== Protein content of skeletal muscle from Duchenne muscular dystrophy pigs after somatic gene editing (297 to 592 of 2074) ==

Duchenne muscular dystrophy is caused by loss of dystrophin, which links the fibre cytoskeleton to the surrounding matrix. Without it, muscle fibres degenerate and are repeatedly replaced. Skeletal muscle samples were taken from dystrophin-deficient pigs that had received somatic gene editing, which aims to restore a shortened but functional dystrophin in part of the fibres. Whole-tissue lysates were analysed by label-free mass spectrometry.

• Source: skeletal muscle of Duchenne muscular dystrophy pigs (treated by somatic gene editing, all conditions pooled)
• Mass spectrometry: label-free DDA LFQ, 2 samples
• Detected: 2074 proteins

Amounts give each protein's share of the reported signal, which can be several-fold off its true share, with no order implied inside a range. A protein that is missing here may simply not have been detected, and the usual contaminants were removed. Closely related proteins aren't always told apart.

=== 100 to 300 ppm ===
• CAPN3 Calpain-3
• EEF1B Elongation factor 1-beta
• GLRX Glutaredoxin-1
• LMCD1 LIM and cysteine-rich domains protein 1
• MSN Moesin
• MYL6 Myosin light polypeptide 6
• NP_001038058.1 myozenin-2
• NP_001157984.1 phosphate carrier protein, mitochondrial
• NP_001177104.1 enoyl-CoA hydratase, mitochondrial
• NP_001177126.1 NADH dehydrogenase
• NP_001230226.1 collagen alpha-1(III) chain precursor
• NP_001231460.1 thioredoxin-dependent peroxide reductase, mitochondrial
• NP_001254623.2 ceruloplasmin precursor
• NP_001302675.1 carbonyl reductase
• PCMT1 Protein-L-isoaspartate(D-aspartate) O-methyltransferase
• RPLP0 Large ribosomal subunit protein uL10
• RPS3 Small ribosomal subunit protein uS3
• TPT1 Translationally-controlled tumor protein
• XP_001928618.3 synaptopodin 2-like protein isoform X1
• XP_001929155.3 GMP reductase 1 isoform X2
• XP_001929591.1 protein S100-A2
• XP_003122486.1 NADH dehydrogenase
• XP_003123039.1 ATP synthase subunit delta, mitochondrial
• XP_003125080.1 sepiapterin reductase
• XP_005655336.1 very long-chain specific acyl-CoA dehydrogenase, mitochondrial isoform X3
• XP_005661680.1 histidine triad nucleotide-binding protein 1
• XP_005661752.1 stress-70 protein, mitochondrial
• XP_020928360.1 GTP-binding nuclear protein Ran
• XP_020929117.1 BAG family molecular chaperone regulator 3
• XP_020929234.1 dihydropyrimidinase-related protein 2 isoform X2
• XP_020932660.1 NAD(P) transhydrogenase, mitochondrial isoform X1
• XP_020933208.1 myosin-7B isoform X4
• XP_020935213.1 dystrophin isoform X11
• XP_020936016.1 ubiquitin-like modifier-activating enzyme 1
• XP_020936354.1 phosphorylase b kinase regulatory subunit alpha, skeletal muscle isoform isoform X5
• XP_020938417.1 carnosine synthase 1 isoform X2
• XP_020938530.1 EH domain-containing protein 1
• XP_020940888.1 protein kinase C and casein kinase substrate in neurons protein 3
• XP_020949365.1 cytochrome c oxidase subunit 4 isoform 1, mitochondrial
• XP_020954569.1 ras GTPase-activating-like protein IQGAP1
• XP_020955153.1 acyl-coenzyme A thioesterase 1-like
• XP_020957888.1 voltage-dependent calcium channel subunit alpha-2/delta-1 isoform X17

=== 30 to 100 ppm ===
• ACADL Long-chain specific acyl-CoA dehydrogenase, mitochondrial
• ACADM Medium-chain specific acyl-CoA dehydrogenase, mitochondrial
• ACY1 Aminoacylase-1
• AKR1A1 Aldo-keto reductase family 1 member A1
• ALDH2 Aldehyde dehydrogenase, mitochondrial
• ATP1A2 Sodium/potassium-transporting ATPase subunit alpha-2
• ATP5ME ATP synthase F(0) complex subunit e, mitochondrial
• ATP5MF ATP synthase F(0) complex subunit f, mitochondrial
• CAMK2D Calcium/calmodulin-dependent protein kinase type II subunit delta
• CAPN1 Calpain-1 catalytic subunit
• CAPNS1 Calpain small subunit 1
• CAT Catalase
• CFB Complement factor B
• COX5B Cytochrome c oxidase subunit 5B, mitochondrial
• COX7A1 Cytochrome c oxidase subunit 7A1, mitochondrial
• CTSB Cathepsin B
• DLST Dihydrolipoyllysine-residue succinyltransferase component of 2-oxoglutarate dehydrogenase complex, mitochondrial
• ESD S-formylglutathione hydrolase
• GANAB Neutral alpha-glucosidase AB
• GPX1 Glutathione peroxidase 1
• ITIH1 Inter-alpha-trypsin inhibitor heavy chain H1
• LAP3 Cytosol aminopeptidase
• MT-CO2 Cytochrome c oxidase subunit 2
• NP_001032810.1 cathepsin D precursor
• NP_001033727.1 perilipin-1
• NP_001090937.1 cytochrome c oxidase subunit NDUFA4
• NP_001090965.1 cystatin-B
• NP_001093658.1 calpain-2 catalytic subunit
• NP_001106151.1 transketolase
• NP_001106913.1 protein unc-45 homolog B
• NP_001107756.1 60S ribosomal protein L5
• NP_001123430.1 antithrombin-III precursor
• NP_001123432.1 reticulon-2
• NP_001127815.1 actin-related protein 3
• NP_001132944.1 proteasome subunit alpha type-6
• NP_001139226.1 telethonin
• NP_001163991.1 T-complex protein 1 subunit beta
• NP_001163993.1 T-complex protein 1 subunit eta
• NP_001172061.2 leukotriene A-4 hydrolase
• NP_001172062.1 ubiquitin-conjugating enzyme E2 L3
• NP_001172101.1 ubiquinol-cytochrome c reductase binding protein
• NP_001177161.2 2,4-dienoyl-CoA reductase, mitochondrial
• NP_001177168.1 actin-related protein 2/3 complex subunit 2
• NP_001182048.1 protein disulfide-isomerase A6 precursor
• NP_001230274.1 60S ribosomal protein L13
• NP_001230317.1 heat shock protein beta-7
• NP_001230356.1 T-complex protein 1 subunit alpha
• NP_001230485.1 prohibitin-2
• NP_001230725.1 NADH dehydrogenase
• NP_001230999.1 40S ribosomal protein S11
• NP_001231066.1 ATP synthase subunit g, mitochondrial
• NP_001231109.1 T-complex protein 1 subunit gamma
• NP_001231165.1 SH3 domain-binding glutamic acid-rich protein
• NP_001231169.1 rho GDP-dissociation inhibitor 2
• NP_001231230.1 importin-5
• NP_001231282.1 proteasome subunit beta type-1
• NP_001231397.1 proteasome subunit alpha type-4
• NP_001231560.1 cytoskeleton-associated protein 4
• NP_001231758.1 40S ribosomal protein S13
• NP_001231864.1 transaldolase
• NP_001231917.1 NADH dehydrogenase
• NP_001244282.2 troponin T, cardiac muscle isoform 6
• NP_001254763.1 protein disulfide-isomerase A4 precursor
• NP_001272902.1 enoyl-CoA delta isomerase 1, mitochondrial
• NP_998952.1 alpha-1-antichymotrypsin 2 precursor
• NP_999159.1 dihydrolipoyllysine-residue acetyltransferase component of pyruvate dehydrogenase complex, mitochondrial precursor
• NP_999423.2 cAMP-dependent protein kinase type II-alpha regulatory subunit
• NP_999472.1 10 kDa heat shock protein, mitochondrial
• OAS1 2'-5'-oligoadenylate synthase 1
• OXCT1 Succinyl-CoA:3-ketoacid coenzyme A transferase 1, mitochondrial
• PPP2R1A Serine/threonine-protein phosphatase 2A 65 kDa regulatory subunit A alpha isoform
• PRKAR1A cAMP-dependent protein kinase type I-alpha regulatory subunit
• PSME1 Proteasome activator complex subunit 1
• PSME2 Proteasome activator complex subunit 2
• RPL10 Large ribosomal subunit protein uL16
• RPL14 Large ribosomal subunit protein eL14
• RPL22 Large ribosomal subunit protein eL22
• RPL23 Large ribosomal subunit protein uL14
• RPL27 Large ribosomal subunit protein eL27
• RPL3 Large ribosomal subunit protein uL3
• RPL35 Large ribosomal subunit protein uL29
• RPL6 Large ribosomal subunit protein eL6
• RPS16 Small ribosomal subunit protein uS9
• RPS17 Small ribosomal subunit protein eS17
• RPS18 Small ribosomal subunit protein uS13
• RPS20 Small ribosomal subunit protein uS10
• RPS23 Small ribosomal subunit protein uS12
• RPS26 Small ribosomal subunit protein eS26
• RPS28 Small ribosomal subunit protein eS28
• RTCB RNA-splicing ligase RtcB homolog
• S100A11 Protein S100-A11
• SAR1B Small COPII coat GTPase SAR1B
• SDHB Succinate dehydrogenase [ubiquinone] iron-sulfur subunit, mitochondrial
• STAT1 Signal transducer and activator of transcription 1
• SUCLG1 Succinate--CoA ligase [ADP/GDP-forming] subunit alpha, mitochondrial
• TPM4 Tropomyosin alpha-4 chain
• TUBA1B Tubulin alpha-1B chain
• VDAC3 Non-selective voltage-gated ion channel VDAC3
• XP_001925115.3 inorganic pyrophosphatase
• XP_001925819.3 ubiquitin carboxyl-terminal hydrolase 5 isoform X3
• XP_001926332.2 short/branched chain specific acyl-CoA dehydrogenase, mitochondrial
• XP_001927163.3 keratocan
• XP_001927782.1 polyadenylate-binding protein 1
• XP_001927837.1 annexin A7 isoform X2
• XP_001927901.1 UV excision repair protein RAD23 homolog B
• XP_003121938.1 40S ribosomal protein S6 isoform X1
• XP_003123013.1 proteasome subunit alpha type-1
• XP_003123233.2 NADH dehydrogenase
• XP_003123930.2 lamin-B1
• XP_003124114.4 dihydropyrimidinase-related protein 3
• XP_003125148.1 T-complex protein 1 subunit delta
• XP_003125231.4 leucine-rich PPR motif-containing protein, mitochondrial
• XP_003125491.1 cytochrome c1, heme protein, mitochondrial
• XP_003125697.1 dermatopontin
• XP_003125917.1 synaptophysin-like protein 2 isoform X2
• XP_003126030.2 NADH-cytochrome b5 reductase 3-like
• XP_003126523.1 Y-box-binding protein 3 isoform X1
• XP_003126608.2 NADH dehydrogenase
• XP_003127050.1 cytochrome b-c1 complex subunit Rieske, mitochondrial
• XP_003127335.2 sarcoplasmic reticulum histidine-rich calcium-binding protein
• XP_003127676.1 EF-hand domain-containing protein D2
• XP_003127983.1 plasminogen activator inhibitor 1 RNA-binding protein isoform X2
• XP_003128108.1 40S ribosomal protein S8
• XP_003129141.2 starch-binding domain-containing protein 1
• XP_003129916.2 heat shock protein beta-2
• XP_003129968.1 40S ribosomal protein S25
• XP_003130153.1 fibromodulin
• XP_003130317.3 laminin subunit beta-1
• XP_003131314.1 beta-2-glycoprotein 1 isoform X1
• XP_003131408.3 dual specificity protein phosphatase 3
• XP_003131576.3 importin subunit beta-1
• XP_003132625.1 fetuin-B
• XP_003133833.1 NADH dehydrogenase
• XP_003134215.1 NADH dehydrogenase
• XP_003134775.1 NADH dehydrogenase
• XP_003135174.1 3-hydroxyacyl-CoA dehydrogenase type-2 isoform X2
• XP_003135546.1 isocitrate dehydrogenase
• XP_003353842.1 stress-induced-phosphoprotein 1
• XP_003355292.1 ATP synthase F(0) complex subunit B1, mitochondrial
• XP_003358947.2 T-complex protein 1 subunit theta
• XP_003359054.1 ES1 protein homolog, mitochondrial
• XP_003360205.2 protein phosphatase 1 regulatory subunit 3A
• XP_003481157.2 glycerol-3-phosphate phosphatase
• XP_003481579.1 hsc70-interacting protein
• XP_003481921.1 40S ribosomal protein S19 isoform X2
• XP_003482544.2 60S ribosomal protein L27a
• XP_003483583.1 phosphoglycerate mutase 1
• XP_003484071.1 calumenin isoform X1
• XP_005655354.1 60S ribosomal protein L8
• XP_005656706.1 prolargin
• XP_005656819.2 acyl carrier protein, mitochondrial isoform X1
• XP_005657776.1 zyxin
• XP_005659919.2 60S ribosomal protein L4
• XP_005660031.1 galectin-3 isoform X1
• XP_005660499.1 60S ribosomal protein L12
• XP_005661711.1 heat shock 70 kDa protein 4
• XP_005662075.1 T-complex protein 1 subunit zeta
• XP_005662840.1 40S ribosomal protein S7
• XP_005663495.1 protein S100-A10 isoform X1
• XP_005663912.1 heterogeneous nuclear ribonucleoprotein A1 isoform X2
• XP_005664319.2 ubiquitin-conjugating enzyme E2 N
• XP_005665953.2 40S ribosomal protein S10 isoform X1
• XP_005666843.1 septin-11 isoform X8
• XP_005667358.1 acetyl-CoA acetyltransferase, mitochondrial isoform X1
• XP_005667427.1 transgelin isoform X1
• XP_005668988.1 nucleoside diphosphate kinase A isoform X1
• XP_005669508.1 tetranectin
• XP_005670765.1 short-chain specific acyl-CoA dehydrogenase, mitochondrial isoform X1
• XP_005671204.1 annexin A11 isoform X2
• XP_005673018.1 14-3-3 protein beta/alpha
• XP_013833856.2 serpin A3-5
• XP_013834051.1 60S ribosomal protein L9 isoform X1
• XP_013840673.2 myosin light chain kinase 2, skeletal/cardiac muscle
• XP_013843758.1 proliferation-associated protein 2G4 isoform X1
• XP_013846116.1 nucleophosmin
• XP_013851496.2 dysferlin
• XP_013852605.1 selenium-binding protein 1 isoform X4
• XP_013853733.2 phosphorylase b kinase regulatory subunit beta isoform X3
• XP_013854004.1 EH domain-containing protein 2
• XP_013854075.1 liprin-alpha-3 isoform X2
• XP_013854612.1 four and a half LIM domains protein 3 isoform X1
• XP_020919974.1 bifunctional glutamate/proline--tRNA ligase isoform X2
• XP_020921924.1 pigment epithelium-derived factor isoform X1
• XP_020922253.1 collagen alpha-1(XV) chain
• XP_020922744.1 pyridoxine-5-phosphate oxidase isoform X1
• XP_020922794.1 prohibitin
• XP_020923425.1 mitochondrial 2-oxoglutarate/malate carrier protein isoform X1
• XP_020923522.1 myosin-10
• XP_020923614.1 microfibril-associated glycoprotein 4
• XP_020924179.1 inhibitor of carbonic anhydrase isoform X1
• XP_020924205.1 guanine nucleotide-binding protein G(i) subunit alpha-2 isoform X1
• XP_020925016.1 cullin-associated NEDD8-dissociated protein 2 isoform X1
• XP_020926795.1 60S ribosomal protein L7a
• XP_020927108.1 ATP synthase-coupling factor 6, mitochondrial
• XP_020927281.1 programmed cell death 6-interacting protein isoform X2
• XP_020927695.1 protein SET isoform X2
• XP_020927854.1 nebulin-related-anchoring protein isoform X7
• XP_020928151.1 myopalladin isoform X1
• XP_020929556.1 heterogeneous nuclear ribonucleoprotein F
• XP_020930365.1 long-chain-fatty-acid--CoA ligase 1 isoform X1
• XP_020930619.1 nucleolin isoform X2
• XP_020930797.1 heterogeneous nuclear ribonucleoprotein A3 isoform X5
• XP_020931181.1 calcium-binding mitochondrial carrier protein Aralar1 isoform X4
• XP_020931439.1 glycerol-3-phosphate dehydrogenase, mitochondrial isoform X3
• XP_020931601.1 UDP-glucose:glycoprotein glucosyltransferase 1 isoform X2
• XP_020931811.1 obg-like ATPase 1
• XP_020932218.1 carboxymethylenebutenolidase homolog isoform X1
• XP_020932224.1 T-complex protein 1 subunit epsilon isoform X1
• XP_020932909.1 ADP-ribosylation factor 1 isoform X3
• XP_020932991.1 isocitrate dehydrogenase
• XP_020933514.1 60S ribosomal protein L17 isoform X1
• XP_020933696.1 ribosome-binding protein 1 isoform X2
• XP_020934935.1 dnaJ homolog subfamily B member 6 isoform X8
• XP_020936397.1 filamin-A isoform X10
• XP_020936881.1 14 kDa phosphohistidine phosphatase isoform X8
• XP_020937243.1 cytoplasmic dynein 1 heavy chain 1
• XP_020939716.1 perilipin-4 isoform X3
• XP_020939854.1 junctional sarcoplasmic reticulum protein 1
• XP_020939989.1 heterogeneous nuclear ribonucleoprotein H isoform X7
• XP_020940040.1 PDZ and LIM domain protein 7 isoform X6
• XP_020940122.1 laminin subunit alpha-2
• XP_020940687.1 40S ribosomal protein S14
• XP_020942022.1 protein NipSnap homolog 2
• XP_020942455.1 40S ribosomal protein S2
• XP_020942457.1 NADH dehydrogenase
• XP_020942945.1 MICOS complex subunit MIC60 isoform X6
• XP_020942956.1 macrophage-capping protein
• XP_020943481.1 ATP-dependent RNA helicase DDX1
• XP_020943521.1 14-3-3 protein theta
• XP_020943881.1 spectrin beta chain, non-erythrocytic 1 isoform X1
• XP_020944163.1 interferon-induced guanylate-binding protein 1 isoform X1
• XP_020944244.1 60S ribosomal protein L30 isoform X1
• XP_020944406.1 proteasome subunit alpha type-5 isoform X1
• XP_020945342.1 heterogeneous nuclear ribonucleoprotein Q isoform X3
• XP_020945400.1 pre-B-cell leukemia transcription factor-interacting protein 1
• XP_020945969.1 guanylate-binding protein 7
• XP_020945990.1 kynurenine--oxoglutarate transaminase 3 isoform X4
• XP_020947146.1 probable ATP-dependent RNA helicase DDX17, partial
• XP_020947160.1 myristoylated alanine-rich C-kinase substrate
• XP_020947462.1 nascent polypeptide-associated complex subunit alpha isoform X1
• XP_020948033.1 collagen alpha-1(XII) chain isoform X4
• XP_020948034.1 pregnancy zone protein
• XP_020949539.1 peptidyl-prolyl cis-trans isomerase B
• XP_020949745.1 tubulin polymerization-promoting protein family member 3
• XP_020950359.1 60S ribosomal protein L18
• XP_020951657.1 adenylyl cyclase-associated protein 1 isoform X1
• XP_020951792.1 myosin regulatory light chain 12B
• XP_020954121.1 chloride intracellular channel protein 1
• XP_020954784.1 pyruvate kinase PKM isoform X8
• XP_020955035.1 spectrin beta chain, erythrocytic
• XP_020955494.1 histone H1.5
• XP_020955873.1 adenylyl cyclase-associated protein 2
• XP_020957416.1 PDZ and LIM domain protein 5 isoform X10
• XP_020957544.1 heterogeneous nuclear ribonucleoprotein D0 isoform X4